## PRMT5 Protein arginine N-methyltransferase 5, Chlorocebus sabaeus

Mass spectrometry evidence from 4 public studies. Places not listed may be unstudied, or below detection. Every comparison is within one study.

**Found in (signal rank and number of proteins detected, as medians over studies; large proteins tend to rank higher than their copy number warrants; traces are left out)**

COS-7 cells [no. 790 of 7900 (1 study)]
Vero E6 cells (Chlorocebus sabaeus with Severe acute respiratory syndrome coronavirus 2) [no. 1400 of 4400 (3 studies, 520 to 2900)]
Vero E6 cells [no. 1500 of 5100 (2 studies, 620 to 2500)]